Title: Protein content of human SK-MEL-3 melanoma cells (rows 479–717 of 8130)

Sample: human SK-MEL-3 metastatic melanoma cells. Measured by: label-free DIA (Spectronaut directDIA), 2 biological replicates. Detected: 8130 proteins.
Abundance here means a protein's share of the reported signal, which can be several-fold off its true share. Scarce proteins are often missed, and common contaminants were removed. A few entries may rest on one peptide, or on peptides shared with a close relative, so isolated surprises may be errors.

GSS (Glutathione synthetase): 420 ppm; MTCH2 (Mitochondrial carrier homolog 2): 410 ppm; ACAA1 (3-ketoacyl-CoA thiolase, peroxisomal): 410 ppm; ARPC4 (Actin-related protein 2/3 complex subunit 4): 410 ppm; SUMF2 (Inactive C-alpha-formylglycine-generating enzyme 2): 410 ppm; COPA (Coatomer subunit alpha): 410 ppm; HDLBP (Vigilin): 410 ppm; RPL26L1 (Ribosomal protein uL24-like): 410 ppm; PA2G4 (Proliferation-associated protein 2G4): 410 ppm; HACD3 (Very-long-chain (3R)-3-hydroxyacyl-CoA dehydratase 3): 410 ppm; FKBP2 (Peptidyl-prolyl cis-trans isomerase FKBP2): 410 ppm; CNPY2 (Protein canopy homolog 2): 410 ppm; TSN (Translin): 410 ppm; RPL10 (Large ribosomal subunit protein uL16): 410 ppm; IQGAP1 (Ras GTPase-activating-like protein IQGAP1): 410 ppm; ETF1 (Eukaryotic peptide chain release factor subunit 1): 410 ppm; PSMA6 (Proteasome subunit alpha type-6): 410 ppm.
ARPC3 (Actin-related protein 2/3 complex subunit 3): 410 ppm; ACSL1 (Long-chain-fatty-acid--CoA ligase 1): 410 ppm; XRN2 (5'-3' exoribonuclease 2): 400 ppm; ADH5 (Alcohol dehydrogenase class-3): 400 ppm; ANXA1 (Annexin A1): 400 ppm; DBI (Acyl-CoA-binding protein): 400 ppm; SRSF7 (Serine/arginine-rich splicing factor 7): 400 ppm; RPRD1B (Regulation of nuclear pre-mRNA domain-containing protein 1B): 400 ppm; HSPH1 (Heat shock protein 105 kDa): 400 ppm; CMPK1 (UMP-CMP kinase): 400 ppm; RANBP1 (Ran-specific GTPase-activating protein): 400 ppm; FAHD2A (Oxaloacetate tautomerase FAHD2A, mitochondrial): 400 ppm; SUCLG2 (Succinate--CoA ligase [GDP-forming] subunit beta, mitochondrial): 400 ppm; COX4I1 (Cytochrome c oxidase subunit 4 isoform 1, mitochondrial): 400 ppm; TPT1 (Translationally-controlled tumor protein): 400 ppm; NDUFV2 (NADH dehydrogenase [ubiquinone] flavoprotein 2, mitochondrial): 400 ppm; SYPL1 (Synaptophysin-like protein 1): 390 ppm.
SNCA (Alpha-synuclein): 390 ppm; GPD2 (Glycerol-3-phosphate dehydrogenase, mitochondrial): 390 ppm; SSB (Lupus La protein): 390 ppm; CDC37 (Hsp90 co-chaperone Cdc37): 390 ppm; SRP9 (Signal recognition particle 9 kDa protein): 390 ppm; CACNG6 (Voltage-dependent calcium channel gamma-6 subunit): 390 ppm; TIMM13 (Mitochondrial import inner membrane translocase subunit Tim13): 390 ppm; SYNE1 (Nesprin-1): 390 ppm; GSTK1 (Glutathione S-transferase kappa 1): 390 ppm; RRBP1 (Ribosome-binding protein 1): 390 ppm; NOP58 (Nucleolar protein 58): 380 ppm; TRAP1 (Heat shock protein 75 kDa, mitochondrial): 380 ppm; SPR (Sepiapterin reductase): 380 ppm; PGLS (6-phosphogluconolactonase): 380 ppm; RPS17 (Small ribosomal subunit protein eS17): 380 ppm; GALNT2 (Polypeptide N-acetylgalactosaminyltransferase 2): 380 ppm; SNU13 (NHP2-like protein 1): 380 ppm.
RUVBL1 (RuvB-like 1): 380 ppm; HMGB1 (High mobility group protein B1): 380 ppm; ESYT1 (Extended synaptotagmin-1): 380 ppm; PPP2R1A (Serine/threonine-protein phosphatase 2A 65 kDa regulatory subunit A alpha isoform): 380 ppm; SRM (Spermidine synthase): 380 ppm; NAXE (NAD(P)H-hydrate epimerase): 380 ppm; NAGK (N-acetyl-D-glucosamine kinase): 380 ppm; NUDC (Nuclear migration protein nudC): 380 ppm; MYH14 (Myosin-14): 380 ppm; DDT (D-dopachrome decarboxylase): 370 ppm; SEC22B (Vesicle-trafficking protein SEC22b): 370 ppm; SORD (Sorbitol dehydrogenase): 370 ppm; SHMT2 (Serine hydroxymethyltransferase, mitochondrial): 370 ppm; DYNLRB1 (Dynein light chain roadblock-type 1): 370 ppm; BLVRB (Flavin reductase (NADPH)): 370 ppm; CLTB (Clathrin light chain B): 370 ppm; SP140L (Nuclear body protein SP140-like protein): 370 ppm.
DBNL (Drebrin-like protein): 370 ppm; MYH10 (Myosin-10): 370 ppm; COPB2 (Coatomer subunit beta'): 370 ppm; PAFAH1B1 (Platelet-activating factor acetylhydrolase IB subunit beta): 370 ppm; RAB1B (Ras-related protein Rab-1B): 370 ppm; BOLA2 (BolA-like protein 2): 370 ppm; RPL5 (Large ribosomal subunit protein uL18): 360 ppm; EWSR1 (RNA-binding protein EWS): 360 ppm; HNRNPUL2 (Heterogeneous nuclear ribonucleoprotein U-like protein 2): 360 ppm; FH (Fumarate hydratase, mitochondrial): 360 ppm; ATP6V0A1 (V-type proton ATPase 116 kDa subunit a 1): 360 ppm; SOD2 (Superoxide dismutase [Mn], mitochondrial): 360 ppm; ARL6IP5 (PRA1 family protein 3): 360 ppm; AP2B1 (AP-2 complex subunit beta): 360 ppm; TACC2 (Transforming acidic coiled-coil-containing protein 2): 360 ppm; KIF21A (Kinesin-like protein KIF21A): 360 ppm; YARS1 (Tyrosine--tRNA ligase, cytoplasmic): 360 ppm.
ACSL3 (Fatty acid CoA ligase Acsl3): 360 ppm; VDAC3 (Non-selective voltage-gated ion channel VDAC3): 360 ppm; TXNDC17 (Thioredoxin domain-containing protein 17): 360 ppm; PSMB1 (Proteasome subunit beta type-1): 360 ppm; HLA-B (HLA class I histocompatibility antigen, B alpha chain): 360 ppm; CBX3 (Chromobox protein homolog 3): 360 ppm; SDCBP (Syntenin-1): 360 ppm; UQCRFS1 (Cytochrome b-c1 complex subunit Rieske, mitochondrial): 360 ppm; MRPL12 (Large ribosomal subunit protein bL12m): 360 ppm; CYB5R1 (NADH-cytochrome b5 reductase 1): 360 ppm; NPC2 (NPC intracellular cholesterol transporter 2): 350 ppm; SERBP1 (SERPINE1 mRNA-binding protein 1): 350 ppm; LRRK1 (Leucine-rich repeat serine/threonine-protein kinase 1): 350 ppm; TMEM109 (Voltage-gated monoatomic cation channel TMEM109): 350 ppm; SEPTIN2 (Septin-2): 350 ppm; IARS2 (Isoleucine--tRNA ligase, mitochondrial): 350 ppm; FUBP1 (Far upstream element-binding protein 1): 350 ppm.
SDHA (Succinate dehydrogenase [ubiquinone] flavoprotein subunit, mitochondrial): 350 ppm; EIF4G1 (Eukaryotic translation initiation factor 4 gamma 1): 350 ppm; RCN2 (Reticulocalbin-2): 350 ppm; NSF (Vesicle-fusing ATPase): 350 ppm; SLC1A4 (Neutral amino acid transporter A): 350 ppm; PACSIN2 (Protein kinase C and casein kinase substrate in neurons protein 2): 350 ppm; IDH3B (Isocitrate dehydrogenase [NAD] subunit beta, mitochondrial): 350 ppm; FKBP10 (Peptidyl-prolyl cis-trans isomerase FKBP10): 350 ppm; SF1 (Splicing factor 1): 350 ppm; HNRNPR (Heterogeneous nuclear ribonucleoprotein R): 350 ppm; RAB1A (Ras-related protein Rab-1A): 350 ppm; HSD17B12 (Very-long-chain 3-oxoacyl-CoA reductase): 340 ppm; PNPT1 (Polyribonucleotide nucleotidyltransferase 1, mitochondrial): 340 ppm; SSRP1 (FACT complex subunit SSRP1): 340 ppm; CNBP (CCHC-type zinc finger nucleic acid binding protein): 340 ppm; NAP1L4 (Nucleosome assembly protein 1-like 4): 340 ppm; TCP1 (T-complex protein 1 subunit alpha): 340 ppm.
EIF3B (Eukaryotic translation initiation factor 3 subunit B): 340 ppm; UQCRB (Cytochrome b-c1 complex subunit 7): 340 ppm; CLTA (Clathrin light chain A): 340 ppm; ARFGAP1 (ADP-ribosylation factor GTPase-activating protein 1): 340 ppm; SLC25A4 (ADP/ATP translocase 1): 340 ppm; CAPZB (F-actin-capping protein subunit beta): 340 ppm; SRSF9 (Serine/arginine-rich splicing factor 9): 340 ppm; GGH (Gamma-glutamyl hydrolase): 340 ppm; HK1 (Hexokinase-1): 340 ppm; ATP5MG (ATP synthase F(0) complex subunit g, mitochondrial): 340 ppm; GFPT1 (Glutamine--fructose-6-phosphate aminotransferase [isomerizing] 1): 340 ppm; ELAVL1 (ELAV-like protein 1): 340 ppm; ATP5F1C (ATP synthase F(1) complex subunit gamma, mitochondrial): 340 ppm; CAPZA2 (F-actin-capping protein subunit alpha-2): 340 ppm; SF3B2 (Splicing factor 3B subunit 2): 340 ppm; CAD (Multifunctional protein CAD): 340 ppm; PLIN3 (Perilipin-3): 340 ppm.
SNRPD2 (Small nuclear ribonucleoprotein Sm D2): 340 ppm; ECHS1 (Enoyl-CoA hydratase, mitochondrial): 330 ppm; EIF6 (Eukaryotic translation initiation factor 6): 330 ppm; RPL26 (Large ribosomal subunit protein uL24): 330 ppm; ADRM1 (Proteasomal ubiquitin receptor ADRM1): 330 ppm; SSR4 (Translocon-associated protein subunit delta): 330 ppm; EIF4A3 (Eukaryotic initiation factor 4A-III): 330 ppm; UBE2I (SUMO-conjugating enzyme UBC9): 330 ppm; NBAS (NBAS subunit of NRZ tethering complex): 330 ppm; VAPB (Vesicle-associated membrane protein-associated protein B/C): 330 ppm; SUPT16H (FACT complex subunit SPT16): 330 ppm; DCTN2 (Dynactin subunit 2): 330 ppm; MARS1 (Methionine--tRNA ligase, cytoplasmic): 330 ppm; PRPF19 (Pre-mRNA-processing factor 19): 330 ppm; PSMC4 (26S proteasome regulatory subunit 6B): 330 ppm; CAPZA1 (F-actin-capping protein subunit alpha-1): 330 ppm; PSMA3 (Proteasome subunit alpha type-3): 330 ppm.
GDI1 (Rab GDP dissociation inhibitor alpha): 330 ppm; ATP1B3 (Sodium/potassium-transporting ATPase subunit beta-3): 330 ppm; RPL24 (Large ribosomal subunit protein eL24): 330 ppm; ARHGAP1 (Rho GTPase-activating protein 1): 330 ppm; NDUFA5 (NADH dehydrogenase [ubiquinone] 1 alpha subcomplex subunit 5): 330 ppm; DECR1 (2,4-dienoyl-CoA reductase [(3E)-enoyl-CoA-producing], mitochondrial): 330 ppm; SRSF11 (Serine/arginine-rich splicing factor 11): 330 ppm; SRP14 (Signal recognition particle 14 kDa protein): 330 ppm; HSD17B4 (Peroxisomal multifunctional enzyme type 2): 330 ppm; SNRPGP15/SNRPG (Putative small nuclear ribonucleoprotein G-like protein 15): 330 ppm; MAT2B (Methionine adenosyltransferase 2 subunit beta): 330 ppm; HNRNPH3 (Heterogeneous nuclear ribonucleoprotein H3): 330 ppm; UFD1 (Ubiquitin recognition factor in ER-associated degradation protein 1): 320 ppm; CYB5R3 (NADH-cytochrome b5 reductase 3): 320 ppm; IGF2R (Cation-independent mannose-6-phosphate receptor): 320 ppm; EPRS1 (Bifunctional glutamate/proline--tRNA ligase): 320 ppm; STT3A (Dolichyl-diphosphooligosaccharide--protein glycosyltransferase subunit STT3A): 320 ppm.
GLUD1 (Glutamate dehydrogenase 1, mitochondrial): 320 ppm; GET3 (ATPase GET3): 320 ppm; SUCLG1 (Succinate--CoA ligase [ADP/GDP-forming] subunit alpha, mitochondrial): 320 ppm; CHMP4B (Charged multivesicular body protein 4b): 320 ppm; U2AF2 (Splicing factor U2AF 65 kDa subunit): 320 ppm; DBN1 (Drebrin): 320 ppm; GFM1 (Elongation factor G, mitochondrial): 320 ppm; DPYSL2 (Dihydropyrimidinase-related protein 2): 320 ppm; STOML2 (Stomatin-like protein 2, mitochondrial): 320 ppm; MYDGF (Myeloid-derived growth factor): 320 ppm; SEPTIN9 (Septin-9): 320 ppm; LRPAP1 (Alpha-2-macroglobulin receptor-associated protein): 320 ppm; DDX3Y (ATP-dependent RNA helicase DDX3Y): 320 ppm; PSMC6 (26S proteasome regulatory subunit 10B): 310 ppm; BCAP31 (B-cell receptor-associated protein 31): 310 ppm; FBL (rRNA 2'-O-methyltransferase fibrillarin): 310 ppm; MAT2A (S-adenosylmethionine synthase isoform type-2): 310 ppm.
PFKL (ATP-dependent 6-phosphofructokinase, liver type): 310 ppm; RECQL (ATP-dependent DNA helicase Q1): 310 ppm; RUVBL2 (RuvB-like 2): 310 ppm; RARS1 (Arginine--tRNA ligase, cytoplasmic): 310 ppm; ECH1 (Delta(3,5)-Delta(2,4)-dienoyl-CoA isomerase, mitochondrial): 310 ppm; CBR3 (Carbonyl reductase [NADPH] 3): 310 ppm; FLNC (Filamin-C): 310 ppm; ACAT2 (Acetyl-CoA acetyltransferase, cytosolic): 310 ppm; H1-4 (Histone H1.4): 310 ppm; CKAP4 (Cytoskeleton-associated protein 4): 310 ppm; PABPC4 (Polyadenylate-binding protein 4): 310 ppm; ARCN1 (Coatomer subunit delta): 310 ppm; PTPN1 (Tyrosine-protein phosphatase non-receptor type 1): 310 ppm; PRKDC (DNA-dependent protein kinase catalytic subunit): 310 ppm; LMAN2 (Vesicular integral-membrane protein VIP36): 310 ppm; CD81 (CD81 antigen): 310 ppm; CORO1C (Coronin-1C): 310 ppm.
NPEPPS (Puromycin-sensitive aminopeptidase): 310 ppm; MESD (LRP chaperone MESD): 310 ppm; MLEC (Malectin): 310 ppm; CPOX (Oxygen-dependent coproporphyrinogen-III oxidase, mitochondrial): 310 ppm; SPCS1 (Signal peptidase complex subunit 1): 310 ppm; THRAP3 (Thyroid hormone receptor-associated protein 3): 310 ppm; THTPA (Thiamine-triphosphatase): 310 ppm; PSMB6 (Proteasome subunit beta type-6): 310 ppm; PRDX4 (Peroxiredoxin-4): 300 ppm; CLIC4 (Chloride intracellular channel protein 4): 300 ppm; ACADM (Medium-chain specific acyl-CoA dehydrogenase, mitochondrial): 300 ppm; C1orf167 (Uncharacterized protein C1orf167): 300 ppm; PUF60 (Poly(U)-binding-splicing factor PUF60): 300 ppm; MYH11 (Myosin-11): 300 ppm; AK1 (Adenylate kinase isoenzyme 1): 300 ppm; TRIM25 (E3 ubiquitin/ISG15 ligase TRIM25): 300 ppm; RPS24 (Small ribosomal subunit protein eS24): 300 ppm.
OGDH (2-oxoglutarate dehydrogenase complex component E1): 300 ppm; NDUFS5 (NADH dehydrogenase [ubiquinone] iron-sulfur protein 5): 300 ppm; GNPDA1 (Glucosamine-6-phosphate deaminase 1): 300 ppm; CHCHD3 (MICOS complex subunit MIC19): 300 ppm; NDUFAB1 (Acyl carrier protein, mitochondrial): 300 ppm; SLC25A6 (ADP/ATP translocase 3): 300 ppm; DDB2 (DNA damage-binding protein 2): 300 ppm; NDUFS2 (NADH dehydrogenase [ubiquinone] iron-sulfur protein 2, mitochondrial): 300 ppm; LUC7L2 (Putative RNA-binding protein Luc7-like 2): 300 ppm; IPO7 (Importin-7): 300 ppm; NDUFV1 (NADH dehydrogenase [ubiquinone] flavoprotein 1, mitochondrial): 300 ppm; COPB1 (Coatomer subunit beta): 300 ppm; PPIF (Peptidyl-prolyl cis-trans isomerase F, mitochondrial): 290 ppm; UBE2K (Ubiquitin-conjugating enzyme E2 K): 290 ppm; RSL1D1 (Ribosomal L1 domain-containing protein 1): 290 ppm; RPL21 (Large ribosomal subunit protein eL21): 290 ppm; DAD1 (Dolichyl-diphosphooligosaccharide--protein glycosyltransferase subunit DAD1): 290 ppm.
G3BP1 (Ras GTPase-activating protein-binding protein 1): 290 ppm.